**Escherichia coli Protein phosphatase CheZ (cheZ) [P0A9H9]**

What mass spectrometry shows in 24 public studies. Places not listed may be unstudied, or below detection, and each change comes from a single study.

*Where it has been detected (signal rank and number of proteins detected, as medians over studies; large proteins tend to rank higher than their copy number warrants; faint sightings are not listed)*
cultured cells	#740 of 1600 (18 studies, middle half 500 to 980)
biofilm	#1600 of 2500 (1 study)

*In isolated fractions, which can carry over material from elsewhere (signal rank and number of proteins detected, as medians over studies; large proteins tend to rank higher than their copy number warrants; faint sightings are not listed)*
cultured cells, soluble high molecular weight fraction	#400 of 1800 (1 study)

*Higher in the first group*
nitroxoline-resistant mutant M7 vs wild type [Escherichia coli ATCC 25922 grown to early stationary phase in Mueller-Hinton broth]: 2.5x (n=4)
recA deletion vs wild type, both treated with ciprofloxacin [Escherichia coli ATCC 25922 cultures in LB medium]: 1.8x (n=6)
recA deletion vs wild type, both treated with ciprofloxacin [Escherichia coli clinical isolate FI14 cultures in LB medium]: 1.8x (n=6)
argR deletion vs wild type, both in glucose plus casamino acids [Escherichia coli BW25113 cells grown in M9 minimal medium]: quantified only in argR CAA (n=3)
glucose plus casamino acids vs glucose only, argR deletion [Escherichia coli BW25113 cells grown in M9 minimal medium]: quantified only in argR CAA (n=3)

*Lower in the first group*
periplasmic hGH production (Hbp signal peptide) vs empty vector [Escherichia coli W3110 Δrha cells carrying a rhamnose-inducible expression vector, grown in LB]: 3.3x (n=3)
periplasmic hGH production (OmpA signal peptide) vs empty vector [Escherichia coli W3110 Δrha cells carrying a rhamnose-inducible expression vector, grown in LB]: 2.3x (n=3)
periplasmic hGH production (PhoA signal peptide) vs empty vector [Escherichia coli W3110 Δrha cells carrying a rhamnose-inducible expression vector, grown in LB]: quantified only in empty vector (n=3)
aerobic vs anaerobic growth, wild type [Escherichia coli K-12 MG1655 cells grown in MOPS glucose minimal medium]: 3.8x (n=3)
90 min outgrowth vs stationary phase (0 min) [Escherichia coli K-12 cells growing in LB]: 2.6x (n=2)
nitroxoline-resistant mutant M10 vs wild type [Escherichia coli ATCC 25922 grown to early stationary phase in Mueller-Hinton broth]: 8.7x (n=4)
tolC ybjP double deletion vs wild type, exponential phase [Escherichia coli BW25113 cells grown in Mueller Hinton broth, exponential phase]: 27x (n=3)
Resc4 expression vs natural metC expression [soluble fraction of E. coli delta metC cells grown in minimal medium to stationary phase]: quantified only in metC soluble (n=3)
tsp deletion vs wild type [Escherichia coli K-12 MG1655 cells in late stationary phase LB culture]: 9.5x (n=3)